Proteins in extracellular vesicle-enriched fractions from healthy human blood plasma [1-326 of 652]

Extracellular vesicles were enriched from platelet-poor plasma of healthy adult volunteers by differential ultracentrifugation followed by size exclusion chromatography. The vesicle protein was then either precipitated with trichloroacetic acid or pelleted by ultracentrifugation, and 5 or 10 µg was digested for label-free data-independent acquisition mass spectrometry. The protocol was designed to test how sample preparation affects plasma vesicle proteomics for liquid biopsy.

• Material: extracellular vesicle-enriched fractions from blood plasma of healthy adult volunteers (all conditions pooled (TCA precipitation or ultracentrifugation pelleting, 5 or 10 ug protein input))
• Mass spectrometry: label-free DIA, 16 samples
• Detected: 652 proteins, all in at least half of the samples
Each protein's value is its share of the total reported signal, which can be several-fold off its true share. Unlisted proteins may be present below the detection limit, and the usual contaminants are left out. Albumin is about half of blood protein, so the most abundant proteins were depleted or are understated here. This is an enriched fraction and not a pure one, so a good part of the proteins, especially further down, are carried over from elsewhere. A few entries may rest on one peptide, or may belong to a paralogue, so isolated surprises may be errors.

• IGHM Immunoglobulin heavy constant mu: 17%, known location: secreted and cell membrane
• FGA Fibrinogen alpha chain: 7%, known location: secreted
• IGHG1 Immunoglobulin heavy constant gamma 1: 4.3%, known location: secreted and cell membrane
• FGB Fibrinogen beta chain: 3.5%, known location: secreted
• C1QC Complement C1q subcomponent subunit C: 3.3%, known location: secreted and cell surface
• IGKV3D-11/IGKV3-11 Immunoglobulin kappa variable 3D-11: 2.2%, known location: secreted and cell membrane
• IGKC Immunoglobulin kappa constant: 2.2%, known location: secreted and cell membrane
• IGLC3 Immunoglobulin lambda constant 3: 2%, known location: secreted and cell membrane
• C1QB Complement C1q subcomponent subunit B: 1.9%, known location: secreted and cell surface
• IGKV3-20 Immunoglobulin kappa variable 3-20: 1.7%, known location: secreted and cell membrane
• IGHA1 Immunoglobulin heavy constant alpha 1: 1.6%, known location: secreted and cell membrane
• C1QA Complement C1q subcomponent subunit A: 1.5%, known location: secreted and cell surface
• C4BPA C4b-binding protein alpha chain: 1.5%, known location: secreted
• VWF von Willebrand factor: 1.4%, known location: secreted and extracellular space
• IGKV1-5 Immunoglobulin kappa variable 1-5: 1.2%, found in 15 of 16, known location: secreted and cell membrane
• IGKV3-15 Immunoglobulin kappa variable 3-15: 1.2%, known location: secreted and cell membrane
• APOE Apolipoprotein E: 1.2%, known location: secreted and extracellular space
• A2M Alpha-2-macroglobulin: 1.1%, known location: secreted
• ACTB Actin, cytoplasmic 1: 1%, known location: cytoplasm and cytoskeleton
• ALB Albumin: 1%, known location: secreted
• APOB Apolipoprotein B-100: 0.97%, known location: cytoplasm and secreted
• FGG Fibrinogen gamma chain: 0.93%, known location: secreted
• IGLL5 Immunoglobulin lambda-like polypeptide 5: 0.92%, known location: secreted
• CD5L CD5 antigen-like: 0.84%, known location: secreted and cytoplasm
• IGHV3-72 Immunoglobulin heavy variable 3-72: 0.84%
• HBB Hemoglobin subunit beta: 0.81%
• HBA1 Hemoglobin subunit alpha: 0.77%
• IGHG2 Immunoglobulin heavy constant gamma 2: 0.72%, known location: secreted and cell membrane
• IGKV2-29 Immunoglobulin kappa variable 2-29: 0.69%, known location: secreted and cell membrane
• CFH Complement factor H: 0.6%, known location: secreted
• LGALS3BP Galectin-3-binding protein: 0.58%, known location: secreted and extracellular space
• FCN3 Ficolin-3: 0.56%, known location: secreted
• FN1 Fibronectin: 0.56%, known location: secreted and extracellular space
• JCHAIN Immunoglobulin J chain: 0.53%, known location: secreted
• IGHV3-7 Immunoglobulin heavy variable 3-7: 0.48%, known location: secreted and cell membrane
• TF Serotransferrin: 0.45%, known location: secreted
• IGKV3D-20 Immunoglobulin kappa variable 3D-20: 0.42%, known location: secreted and cell membrane
• IGHV1-3 Immunoglobulin heavy variable 1-3: 0.4%, found in 15 of 16, known location: secreted and cell membrane
• IGHG3 Immunoglobulin heavy constant gamma 3: 0.4%, known location: secreted and cell membrane
• PROS1 Vitamin K-dependent protein S: 0.39%, known location: secreted
• S100A6 Protein S100-A6: 0.38%, found in 11 of 16, known location: nucleus and cytoplasm
• APOC3 Apolipoprotein C-III: 0.37%, found in 14 of 16, known location: secreted
• PLG Plasminogen: 0.37%, found in 15 of 16, known location: secreted
• LYZ Lysozyme C: 0.36%, known location: secreted
• IGHV3-30/IGHV3-30-5 Immunoglobulin heavy variable 3-30: 0.35%, known location: secreted and cell membrane
• H2AC4/H2AC11/H2AC7/… Histone H2A type 1-B/E: 0.34%, known location: nucleus and chromosome
• MYH10 Myosin-10: 0.33%, found in 15 of 16, known location: cell projection and lamellipodium
• IGHA2 Immunoglobulin heavy constant alpha 2: 0.33%
• C3 Complement C3: 0.33%, known location: secreted and cell surface
• EEF1A1/EEF1A1P5 Elongation factor 1-alpha 1: 0.32%, known location: cytoplasm and nucleus
• TPI1 Triosephosphate isomerase: 0.31%, known location: cytoplasm
• H4C1 Histone H4: 0.3%, known location: nucleus and chromosome
• CCT6A T-complex protein 1 subunit zeta: 0.3%, found in 14 of 16, known location: cytoplasm
• SLC4A1 Band 3 anion transport protein: 0.27%, known location: cell membrane and basolateral cell membrane
• APCS Serum amyloid P-component: 0.27%, found in 15 of 16, known location: secreted
• GAPDH Glyceraldehyde-3-phosphate dehydrogenase: 0.26%, known location: cytoplasm and cytosol
• C4A Complement C4-A: 0.25%, known location: secreted and synapse
• ABCB9 ABC-type oligopeptide transporter ABCB9: 0.25%, found in 10 of 16, known location: lysosome
• RPL36 Large ribosomal subunit protein eL36: 0.24%, found in 14 of 16, known location: cytoplasm and cytosol
• IGLV1-47 Immunoglobulin lambda variable 1-47: 0.23%, known location: secreted and cell membrane
• IGLV2-14 Immunoglobulin lambda variable 2-14: 0.23%, known location: secreted and cell membrane
• APOD Apolipoprotein D: 0.23%, known location: secreted
• CCT8 T-complex protein 1 subunit theta: 0.23%, found in 9 of 16, known location: cytoplasm and cytoskeleton
• TADA2B Transcriptional adapter 2-beta: 0.23%, found in 12 of 16, known location: nucleus
• IGHV1-2 Immunoglobulin heavy variable 1-2: 0.22%, known location: secreted and cell membrane
• IGHV4-61/IGHV4-39/IGHV4-59/… Immunoglobulin heavy variable 4-61: 0.22%, known location: secreted and cell membrane
• S100A9 Protein S100-A9: 0.21%, known location: secreted and cytoplasm
• CFL1 Cofilin-1: 0.21%, known location: nucleus and cytoplasm
• STOM Stomatin: 0.21%, known location: cell membrane and cytoplasm
• IGKV1-6/IGKV1-12/IGKV1-39/… Immunoglobulin kappa variable 1-6: 0.21%, known location: secreted and cell membrane
• APOA1 Apolipoprotein A-I: 0.21%, known location: secreted
• RPS13 Small ribosomal subunit protein uS15: 0.2%, known location: cytoplasm and nucleus
• A0A8I5KW61 C-X-C motif chemokine: 0.2%, found in 15 of 16
• UBB Polyubiquitin-B: 0.2%
• SLC2A1 Solute carrier family 2, facilitated glucose transporter member 1: 0.2%, known location: cell membrane and melanosome
• DSP Desmoplakin: 0.2%, known location: cell junction and desmosome
• HPR Haptoglobin-related protein: 0.2%, known location: secreted
• APOL1 Apolipoprotein L1: 0.19%, known location: secreted
• HSP90AB1 Heat shock protein HSP 90-beta: 0.18%, known location: cytoplasm and melanosome
• PIGR Polymeric immunoglobulin receptor: 0.18%, known location: cell membrane and secreted
• H3C1/H3-3A/H3-4/… Histone H3.1: 0.18%, known location: nucleus and chromosome
• RDX Radixin: 0.17%, known location: cell membrane and cytoplasm
• ITGA2B Integrin alpha-IIb: 0.16%, known location: membrane
• HSP90AA4P Putative heat shock protein HSP 90-alpha A4: 0.16%, found in 9 of 16, known location: cytoplasm
• HMGB1 High mobility group protein B1: 0.16%, known location: nucleus and chromosome
• TUBA1B/TUBA1C Tubulin alpha-1B chain: 0.16%, known location: cytoplasm and cytoskeleton
• KNG1 Kininogen-1: 0.15%, found in 14 of 16, known location: secreted and extracellular space
• DNAH17 Dynein axonemal heavy chain 17: 0.15%, found in 8 of 16, known location: cytoplasm and cytoskeleton
• HBD Hemoglobin subunit delta: 0.15%
• BLMH Bleomycin hydrolase: 0.15%, found in 15 of 16, known location: cytoplasm and cytoplasmic granule
• MSN Moesin: 0.14%, known location: cell membrane and cytoplasm
• RAP1B Ras-related protein Rap-1b: 0.14%, known location: cell membrane and cytoplasm
• PRDX1 Peroxiredoxin-1: 0.14%
• PKM Pyruvate kinase PKM: 0.14%, known location: cytoplasm and nucleus
• EEF2 Elongation factor 2: 0.13%, known location: cytoplasm and nucleus
• C4BPB C4b-binding protein beta chain: 0.12%, found in 15 of 16, known location: secreted
• CLU Clusterin: 0.12%, known location: secreted and cytoplasm
• A0A0G2JRQ6 Ig-like domain-containing protein: 0.12%, found in 15 of 16
• H2BC12/H2BC11/H2BC17/… Histone H2B type 1-K: 0.11%, known location: nucleus and chromosome
• EIF4A1 Eukaryotic initiation factor 4A-I: 0.11%, known location: cytoplasm and perinuclear region
• S100A8 Protein S100-A8: 0.11%, known location: secreted and cytoplasm
• ENO3 Beta-enolase: 0.11%, found in 14 of 16, known location: cytoplasm
• XPNPEP3 Xaa-Pro aminopeptidase 3: 0.1%, known location: mitochondrion and cytoplasm
• CAT Catalase: 0.1%, known location: peroxisome
• JUP Junction plakoglobin: 0.1%, known location: cell junction and adherens junction
• RPL7A Large ribosomal subunit protein eL8: 0.1%, found in 12 of 16, known location: cytoplasm
• CHMP4B Charged multivesicular body protein 4b: 0.1%, found in 11 of 16, known location: cytoplasm and cytosol
• ALDOA Fructose-bisphosphate aldolase A: 0.099%, known location: cytoplasm and myofibril
• VCL Vinculin: 0.099%, known location: cell membrane and cell junction
• NME1 Nucleoside diphosphate kinase A: 0.097%, known location: cytoplasm and nucleus
• ANXA2 Annexin A2: 0.096%, known location: secreted and extracellular space
• TPM4 Tropomyosin alpha-4 chain: 0.095%, found in 15 of 16, known location: cytoplasm and cytoskeleton
• ARG1 Arginase-1: 0.094%, known location: cytoplasm and cytoplasmic granule
• ANXA5 Annexin A5: 0.094%
• HRG Histidine-rich glycoprotein: 0.092%, known location: secreted
• ENO1 Alpha-enolase: 0.092%, known location: cytoplasm and cell membrane
• RPS16 Small ribosomal subunit protein uS9: 0.091%, known location: cytoplasm and nucleus
• FABP5 Fatty acid-binding protein 5: 0.09%, found in 14 of 16, known location: cytoplasm and nucleus
• TFRC Transferrin receptor protein 1: 0.09%, known location: cell membrane and melanosome
• ATP5F1A ATP synthase F(1) complex subunit alpha, mitochondrial: 0.088%, found in 15 of 16, known location: mitochondrion and cell membrane
• HSPA1A/HSPA1B Heat shock 70 kDa protein 1A: 0.088%, known location: cytoplasm and nucleus
• PFN1 Profilin-1: 0.087%, known location: cytoplasm and cytoskeleton
• HP Haptoglobin: 0.084%, known location: secreted
• PPIA Peptidyl-prolyl cis-trans isomerase A: 0.082%, known location: cytoplasm and secreted
• YWHAZ 14-3-3 protein zeta/delta: 0.078%, known location: cytoplasm and melanosome
• IGHV6-1 Immunoglobulin heavy variable 6-1: 0.076%, known location: secreted and cell membrane
• GNAI2 Guanine nucleotide-binding protein G(i) subunit alpha-2: 0.076%, known location: cytoplasm and cytoskeleton
• KRT8 Keratin, type II cytoskeletal 8: 0.075%, found in 12 of 16, known location: cytoplasm and nucleus
• AZGP1 Zinc-alpha-2-glycoprotein: 0.075%, known location: secreted
• THBS1 Thrombospondin-1: 0.074%, found in 14 of 16, known location: secreted and cell surface
• PZP Pregnancy zone protein: 0.074%, found in 12 of 16, known location: secreted
• SLC25A5 ADP/ATP translocase 2: 0.073%, found in 13 of 16, known location: mitochondrion and membrane
• IGKV4-1 Immunoglobulin kappa variable 4-1: 0.073%, known location: secreted and cell membrane
• RPS23 Small ribosomal subunit protein uS12: 0.072%, found in 13 of 16, known location: cytoplasm and cytosol
• SERPINA1 Alpha-1-antitrypsin: 0.071%, known location: secreted and endoplasmic reticulum
• ITGB1 Integrin beta-1: 0.07%, found in 13 of 16, known location: cell membrane and cell projection
• LDHA L-lactate dehydrogenase A chain: 0.07%, known location: cytoplasm
• IGLV3-27 Immunoglobulin lambda variable 3-27: 0.07%, known location: secreted and cell membrane
• RPS28 Small ribosomal subunit protein eS28: 0.069%, found in 11 of 16, known location: cytoplasm and cytosol
• HSP90B1 Endoplasmin: 0.069%, found in 15 of 16, known location: endoplasmic reticulum and sarcoplasmic reticulum lumen
• APOC4-APOC2 Apolipoprotein C-II: 0.069%, found in 13 of 16
• CA1 Carbonic anhydrase 1: 0.068%, known location: cytoplasm
• LPA Apolipoprotein(a): 0.067%, found in 15 of 16
• ANXA1 Annexin A1: 0.067%, known location: nucleus and cytoplasm
• MDH2 Malate dehydrogenase, mitochondrial: 0.066%, found in 15 of 16, known location: mitochondrion
• IGLV8-61 Immunoglobulin lambda variable 8-61: 0.065%, found in 14 of 16, known location: secreted and cell membrane
• HSPA5 Endoplasmic reticulum chaperone BiP: 0.065%, known location: endoplasmic reticulum and melanosome
• PRDX2 Peroxiredoxin-2: 0.064%, known location: cytoplasm
• S100A4 Protein S100-A4: 0.063%, found in 13 of 16, known location: secreted and nucleus
• FCGBP IgGFc-binding protein: 0.063%, found in 15 of 16, known location: secreted
• HSPA8 Heat shock cognate 71 kDa protein: 0.062%, known location: cytoplasm and melanosome
• RAB35 Ras-related protein Rab-35: 0.061%, known location: cell membrane and membrane
• GP1BB Platelet glycoprotein Ib beta chain: 0.06%, found in 14 of 16, known location: membrane
• IGKV1-8 Immunoglobulin kappa variable 1-8: 0.06%, found in 13 of 16, known location: secreted and cell membrane
• APOC1 Apolipoprotein C-I: 0.059%, found in 13 of 16, known location: secreted
• CFHR1 Complement factor H-related protein 1: 0.059%, found in 11 of 16, known location: secreted
• IGLV1-51 Immunoglobulin lambda variable 1-51: 0.059%, known location: secreted and cell membrane
• IGLV2-11 Immunoglobulin lambda variable 2-11: 0.058%, found in 10 of 16, known location: secreted and cell membrane
• TLN1 Talin-1: 0.058%, known location: cell projection and ruffle membrane
• RPS8 Small ribosomal subunit protein eS8: 0.057%, known location: cytoplasm and membrane
• AHCY Adenosylhomocysteinase: 0.056%, known location: cytoplasm and melanosome
• IGLV7-43 Immunoglobulin lambda variable 7-43: 0.055%, found in 9 of 16, known location: secreted and cell membrane
• RPL12 Large ribosomal subunit protein uL11: 0.055%, found in 14 of 16, known location: cytoplasm
• F12 Coagulation factor XII: 0.054%, found in 12 of 16, known location: secreted
• IGHV5-51 Immunoglobulin heavy variable 5-51: 0.054%, found in 13 of 16, known location: secreted and cell membrane
• CFI Complement factor I: 0.054%, found in 10 of 16, known location: secreted and extracellular space
• RPS26/RPS26P11 Small ribosomal subunit protein eS26: 0.054%, found in 9 of 16, known location: cytoplasm and cytosol
• PGD 6-phosphogluconate dehydrogenase, decarboxylating: 0.053%, known location: cytoplasm
• RPL31 Large ribosomal subunit protein eL31: 0.053%, found in 13 of 16, known location: cytoplasm
• RPS9 Small ribosomal subunit protein uS4: 0.053%, found in 12 of 16, known location: cytoplasm and nucleus
• VDAC1 Non-selective voltage-gated ion channel VDAC1: 0.052%, found in 13 of 16, known location: mitochondrion and cell membrane
• IGLV2-8 Immunoglobulin lambda variable 2-8: 0.052%, known location: secreted and cell membrane
• APOH Beta-2-glycoprotein 1: 0.052%, known location: secreted
• VIM Vimentin: 0.052%, found in 12 of 16, known location: cytoplasm and cytoskeleton
• EIF5A Eukaryotic translation initiation factor 5A-1: 0.051%, known location: cytoplasm and nucleus
• PSMB6 Proteasome subunit beta type-6: 0.051%, found in 8 of 16, known location: cytoplasm and nucleus
• PGK1 Phosphoglycerate kinase 1: 0.051%, known location: cytoplasm and cytosol
• SSR1 Translocon-associated protein subunit alpha: 0.05%, found in 9 of 16, known location: endoplasmic reticulum
• ANG Angiogenin: 0.05%, found in 10 of 16, known location: secreted and nucleus
• MYH9 Myosin-9: 0.049%, known location: cytoplasm and cytoskeleton
• RTN4 Reticulon-4: 0.049%, found in 14 of 16, known location: endoplasmic reticulum and cell membrane
• VTN Vitronectin: 0.048%, found in 14 of 16, known location: secreted and extracellular space
• FLNA Filamin-A: 0.048%, known location: cytoplasm and cell cortex
• RPSA2/RPSA Small ribosomal subunit protein uS2B: 0.048%, found in 9 of 16, known location: cell membrane and cytoplasm
• ENO2 Gamma-enolase: 0.048%, found in 8 of 16, known location: cytoplasm and cell membrane
• IGKV2-24 Immunoglobulin kappa variable 2-24: 0.047%, found in 15 of 16, known location: secreted and cell membrane
• RPS15A Small ribosomal subunit protein uS8: 0.047%, found in 12 of 16, known location: cytoplasm and nucleus
• TUBB Tubulin beta chain: 0.046%, known location: cytoplasm and cytoskeleton
• CP Ceruloplasmin: 0.046%, found in 15 of 16, known location: secreted
• HSPE1 10 kDa heat shock protein, mitochondrial: 0.046%, found in 14 of 16, known location: mitochondrion
• PABPC1/PABPC3 Polyadenylate-binding protein 1: 0.045%, found in 12 of 16, known location: cytoplasm and stress granule
• H1-2 Histone H1.2: 0.044%, found in 15 of 16, known location: nucleus and chromosome
• RPL14 Large ribosomal subunit protein eL14: 0.044%, found in 10 of 16, known location: cytoplasm
• IGHV3-35 Probable non-functional immunoglobulin heavy variable 3-35: 0.043%, found in 8 of 16, known location: secreted and cell membrane
• PSMA4 Proteasome subunit alpha type-4: 0.042%, known location: cytoplasm and nucleus
• APOA4 Apolipoprotein A-IV: 0.042%, found in 15 of 16, known location: secreted
• RPS2 Small ribosomal subunit protein uS5: 0.042%, found in 15 of 16, known location: cytoplasm and nucleus
• PKP1 Plakophilin-1: 0.042%, found in 13 of 16, known location: cell junction and desmosome
• RPS14 Small ribosomal subunit protein uS11: 0.041%, found in 8 of 16, known location: cytoplasm and nucleus
• RSU1 Ras suppressor protein 1: 0.041%, found in 15 of 16
• RPS3 Small ribosomal subunit protein uS3: 0.041%, found in 11 of 16, known location: cytoplasm and nucleus
• RPL4 Large ribosomal subunit protein uL4: 0.041%, found in 9 of 16, known location: cytoplasm
• IGKV1D-13/IGKV1-13 Immunoglobulin kappa variable 1D-13: 0.04%, found in 12 of 16, known location: secreted and cell membrane
• F11 Coagulation factor XI: 0.04%, known location: secreted
• CAPZA1 F-actin-capping protein subunit alpha-1: 0.04%, found in 12 of 16, known location: cytoplasm and cytoskeleton
• ARPC4 Actin-related protein 2/3 complex subunit 4: 0.039%, known location: cytoplasm and cytoskeleton
• RPLP0/RPLP0P6 Large ribosomal subunit protein uL10: 0.039%, found in 13 of 16, known location: nucleus and cytoplasm
• IGLV3-10 Immunoglobulin lambda variable 3-10: 0.039%, found in 14 of 16, known location: secreted and cell membrane
• PCBP2 Poly(rC)-binding protein 2: 0.038%, found in 14 of 16, known location: nucleus and cytoplasm
• CTSD Cathepsin D: 0.038%, found in 12 of 16, known location: lysosome and melanosome
• IGHV3OR16-12 Immunoglobulin heavy variable 3/OR16-12 (non-functional): 0.037%, found in 12 of 16
• DEFA1/DEFA3 Neutrophil defensin 1: 0.037%, found in 12 of 16, known location: secreted
• QSOX1 Sulfhydryl oxidase 1: 0.036%, found in 10 of 16, known location: Golgi and secreted
• RAN GTP-binding nuclear protein Ran: 0.035%, found in 14 of 16, known location: nucleus and cytoplasm
• MYL6 Myosin light polypeptide 6: 0.035%, found in 13 of 16
• RPS17 Small ribosomal subunit protein eS17: 0.034%, found in 9 of 16, known location: cytoplasm and nucleus
• LTF Lactotransferrin: 0.034%, known location: secreted and cytoplasmic granule
• IGLV1-40 Immunoglobulin lambda variable 1-40: 0.034%, found in 15 of 16, known location: secreted and cell membrane
• C5 Complement C5: 0.033%, found in 15 of 16, known location: secreted and target cell membrane
• SDCBP Syntenin-1: 0.033%, known location: cell junction and focal adhesion
• APOM Apolipoprotein M: 0.033%, found in 9 of 16, known location: secreted
• IGKV6D-21 Immunoglobulin kappa variable 6D-21: 0.033%, found in 12 of 16, known location: secreted and cell membrane
• CLIC1 Chloride intracellular channel protein 1: 0.032%, known location: nucleus and cytoplasm
• RAB7A Ras-related protein Rab-7a: 0.032%, found in 15 of 16, known location: cytoplasmic vesicle and phagosome membrane
• IGKV3D-15 Immunoglobulin kappa variable 3D-15: 0.032%, found in 12 of 16, known location: secreted and cell membrane
• RPL13 Large ribosomal subunit protein eL13: 0.031%, found in 9 of 16, known location: cytoplasm
• IGHV3-49 Immunoglobulin heavy variable 3-49: 0.031%, found in 12 of 16, known location: secreted and cell membrane
• ANK1 Ankyrin-1: 0.031%, known location: cytoplasm and cytoskeleton
• IGKV1-16 Immunoglobulin kappa variable 1-16: 0.031%, found in 10 of 16, known location: secreted and cell membrane
• NPM1 Nucleophosmin: 0.031%, found in 13 of 16, known location: nucleus and nucleolus
• ARHGDIB Rho GDP-dissociation inhibitor 2: 0.031%, known location: cytoplasm and cytosol
• SERPING1 Plasma protease C1 inhibitor: 0.03%, found in 10 of 16, known location: secreted
• RPS4X Small ribosomal subunit protein eS4, X isoform: 0.03%, found in 9 of 16, known location: cytoplasm and nucleus
• SERPINF2 Alpha-2-antiplasmin: 0.03%, found in 11 of 16, known location: secreted
• PRG4 Proteoglycan 4: 0.029%, found in 11 of 16, known location: secreted
• KLKB1 Plasma kallikrein: 0.029%, found in 10 of 16, known location: secreted
• KRT7 Keratin, type II cytoskeletal 7: 0.029%, found in 9 of 16, known location: cytoplasm
• TKT Transketolase: 0.029%
• RPS25 Small ribosomal subunit protein eS25: 0.029%, found in 9 of 16, known location: cytoplasm
• ATP5F1B ATP synthase F(1) complex subunit beta, mitochondrial: 0.029%, found in 15 of 16, known location: mitochondrion
• FERMT3 Fermitin family homolog 3: 0.029%, found in 15 of 16, known location: cell projection and podosome
• CD9 CD9 antigen: 0.028%, found in 14 of 16, known location: cell membrane and membrane
• RPL7 Large ribosomal subunit protein uL30: 0.028%, known location: cytoplasm
• RPL35 Large ribosomal subunit protein uL29: 0.028%, found in 8 of 16, known location: cytoplasm
• GSN Gelsolin: 0.028%, known location: cytoplasm and cytoskeleton
• IGHV3-9 Immunoglobulin heavy variable 3-9: 0.027%, found in 11 of 16, known location: secreted and cell membrane
• IGHV3-13 Immunoglobulin heavy variable 3-13: 0.027%, found in 10 of 16, known location: secreted and cell membrane
• CCT2 T-complex protein 1 subunit beta: 0.027%, known location: cytoplasm
• IGLV2-18 Immunoglobulin lambda variable 2-18: 0.027%, found in 9 of 16, known location: secreted and cell membrane
• ITIH4 Inter-alpha-trypsin inhibitor heavy chain H4: 0.027%, found in 15 of 16, known location: secreted
• CD36 Platelet glycoprotein 4: 0.027%, found in 13 of 16, known location: cell membrane and membrane raft
• PSMA1 Proteasome subunit alpha type-1: 0.027%, known location: cytoplasm and nucleus
• F5 Coagulation factor V: 0.027%, found in 14 of 16, known location: secreted
• CLCN6 H(+)/Cl(-) exchange transporter 6: 0.026%, found in 11 of 16, known location: late endosome membrane
• CD47 Leukocyte surface antigen CD47: 0.026%, known location: cell membrane
• MMRN1 Multimerin-1: 0.026%, found in 12 of 16, known location: secreted
• IGHV3-74 Immunoglobulin heavy variable 3-74: 0.026%, known location: secreted and cell membrane
• IGHG4 Immunoglobulin heavy constant gamma 4: 0.025%, found in 13 of 16, known location: secreted and cell membrane
• GNB1 Guanine nucleotide-binding protein G(I)/G(S)/G(T) subunit beta-1: 0.025%, found in 15 of 16
• SPTB Spectrin beta chain, erythrocytic: 0.025%, found in 14 of 16, known location: cytoplasm and cytoskeleton
• APOC4 Apolipoprotein C-IV: 0.025%, found in 11 of 16, known location: secreted
• ITIH2 Inter-alpha-trypsin inhibitor heavy chain H2: 0.025%, found in 13 of 16, known location: secreted
• ECM1 Extracellular matrix protein 1: 0.025%, found in 14 of 16, known location: secreted and extracellular space
• RPL27 Large ribosomal subunit protein eL27: 0.025%, known location: cytoplasm and cytosol
• IGHV3-15 Immunoglobulin heavy variable 3-15: 0.025%, found in 11 of 16, known location: secreted and cell membrane
• RPS7 Small ribosomal subunit protein eS7: 0.024%, known location: cytoplasm and cytoskeleton
• PDIA6 Protein disulfide-isomerase A6: 0.024%, found in 14 of 16, known location: endoplasmic reticulum and cell membrane
• GSTO1 Glutathione S-transferase omega-1: 0.024%, known location: cytoplasm and cytosol
• HSPA9 Stress-70 protein, mitochondrial: 0.023%, found in 9 of 16, known location: mitochondrion and nucleus
• FCN2 Ficolin-2: 0.023%, found in 15 of 16, known location: secreted
• HSPD1 60 kDa heat shock protein, mitochondrial: 0.023%, known location: mitochondrion
• ITIH1 Inter-alpha-trypsin inhibitor heavy chain H1: 0.023%, found in 14 of 16, known location: secreted
• AHNAK Neuroblast differentiation-associated protein AHNAK: 0.022%, found in 13 of 16, known location: nucleus
• VCP Transitional endoplasmic reticulum ATPase: 0.022%, known location: cytoplasm and cytosol
• GGCT Gamma-glutamylcyclotransferase: 0.022%, found in 11 of 16
• CFP Properdin: 0.022%, found in 9 of 16, known location: secreted
• ARPC5 Actin-related protein 2/3 complex subunit 5: 0.022%, known location: cytoplasm and cytoskeleton
• RACK1 Small ribosomal subunit protein RACK1: 0.021%, found in 9 of 16, known location: cell membrane and cytoplasm
• RELN Reelin: 0.021%, found in 10 of 16, known location: secreted and extracellular space
• ARF3/ARF1 ADP-ribosylation factor 3: 0.021%, known location: Golgi and cytoplasm
• ST13/ST13P4 Hsc70-interacting protein: 0.02%, known location: cytoplasm
• RPL15 Large ribosomal subunit protein eL15: 0.02%, known location: cytoplasm
• SETSIP/SET Protein SETSIP: 0.02%, found in 9 of 16, known location: cytoplasm and nucleus
• GC Vitamin D-binding protein: 0.02%, found in 14 of 16, known location: secreted
• ANPEP Aminopeptidase N: 0.02%, found in 12 of 16, known location: cell membrane
• ANXA3 Annexin A3: 0.02%
• LDHB L-lactate dehydrogenase B chain: 0.02%, known location: cytoplasm and mitochondrion
• IGHV3-64D Immunoglobulin heavy variable 3-64D: 0.02%, found in 11 of 16, known location: secreted and cell membrane
• RPS10 Small ribosomal subunit protein eS10: 0.019%, known location: cytoplasm and nucleus
• COL6A2 Collagen alpha-2(VI) chain: 0.019%, found in 8 of 16, known location: secreted and extracellular space
• RAB11A/RAB11B Ras-related protein Rab-11A: 0.019%, found in 14 of 16, known location: cell membrane and endosome membrane
• PHGDH D-3-phosphoglycerate dehydrogenase: 0.019%, found in 8 of 16
• RPL26 Large ribosomal subunit protein uL24: 0.019%, known location: cytoplasm
• SPN Leukosialin: 0.019%, found in 9 of 16, known location: membrane and cell projection
• SARS1 Serine--tRNA ligase, cytoplasmic: 0.018%, known location: cytoplasm and nucleus
• EPB42 Protein 4.2: 0.018%, known location: cell membrane and cytoplasm
• RAB27B Ras-related protein Rab-27B: 0.018%, found in 13 of 16, known location: membrane and late endosome
• LGALS7 Galectin-7: 0.018%, found in 13 of 16, known location: cytoplasm and nucleus
• IGKV6-21 Immunoglobulin kappa variable 6-21: 0.018%, found in 8 of 16, known location: secreted and cell membrane
• TMSB4X Thymosin beta-4: 0.017%, known location: cytoplasm and cytoskeleton
• CCT3 T-complex protein 1 subunit gamma: 0.017%, found in 12 of 16, known location: cytoplasm
• PLEC Plectin: 0.017%, found in 9 of 16, known location: cytoplasm and cytoskeleton
• HSP90AA1 Heat shock protein HSP 90-alpha: 0.017%, known location: nucleus and cytoplasm
• YWHAE 14-3-3 protein epsilon: 0.017%, known location: nucleus and cytoplasm
• TALDO1 Transaldolase: 0.017%, found in 12 of 16, known location: nucleus and cytoplasm
• NCCRP1 F-box only protein 50: 0.017%, found in 14 of 16, known location: cytoplasm
• YWHAG 14-3-3 protein gamma: 0.017%, known location: cytoplasm and cytosol
• EIF3E Eukaryotic translation initiation factor 3 subunit E: 0.017%, found in 10 of 16
• PRDX4 Peroxiredoxin-4: 0.017%, found in 8 of 16, known location: cytoplasm and endoplasmic reticulum
• IGKV1-17 Immunoglobulin kappa variable 1-17: 0.017%, found in 9 of 16, known location: secreted and cell membrane
• ANXA6 Annexin A6: 0.016%, found in 15 of 16, known location: cytoplasm and melanosome
• TUBA4A Tubulin alpha-4A chain: 0.016%, found in 14 of 16, known location: cytoplasm and cytoskeleton
• IGKV1D-33/IGKV1-33 Immunoglobulin kappa variable 1D-33: 0.016%, found in 9 of 16, known location: secreted and cell membrane
• ACTN1 Alpha-actinin-1: 0.016%, found in 15 of 16, known location: cytoplasm and cytoskeleton
• IGHV2-5 Immunoglobulin heavy variable 2-5: 0.016%, found in 8 of 16, known location: secreted and cell membrane
• WDR1 WD repeat-containing protein 1: 0.016%, found in 15 of 16, known location: cytoplasm and cytoskeleton
• PNPLA8 Calcium-independent phospholipase A2-gamma: 0.016%, found in 8 of 16, known location: endoplasmic reticulum and mitochondrion
• SPTAN1 Spectrin alpha chain, non-erythrocytic 1: 0.016%, found in 8 of 16, known location: cytoplasm and cytoskeleton
• GPI Glucose-6-phosphate isomerase: 0.016%, found in 15 of 16, known location: cytoplasm and secreted
• ITGB3 Integrin beta-3: 0.016%, found in 14 of 16, known location: cell membrane and cell projection
• PARVB Beta-parvin: 0.015%, found in 15 of 16, known location: cell junction and focal adhesion
• RPL3 Large ribosomal subunit protein uL3: 0.015%, found in 8 of 16, known location: nucleus and nucleolus
• SNRPE Small nuclear ribonucleoprotein E: 0.015%, found in 9 of 16, known location: cytoplasm and cytosol
• ITGB6 Integrin beta-6: 0.015%, found in 12 of 16, known location: cell membrane and cell junction
• COL6A1 Collagen alpha-1(VI) chain: 0.015%, found in 8 of 16, known location: secreted and extracellular space
• CAVIN2 Caveolae-associated protein 2: 0.015%, found in 13 of 16, known location: cytoplasm and cytosol

The most abundant proteins are soluble plasma components that co-purify with vesicles: the IgM heavy chain and other immunoglobulins, fibrinogen chains, the three C1q subunits, alpha-2-macroglobulin and apolipoproteins such as APOE and APOB. Hemoglobin chains point to some red cell material. Vesicle membrane markers such as the tetraspanin CD82 rank far lower, so the list mainly reflects what accompanies vesicles in plasma preparations and not vesicle cargo alone. Values are shares of total protein intensity, not absolute amounts. Each blood draw was split into a 5 µg and a 10 µg sample, so the samples come from half as many independent draws.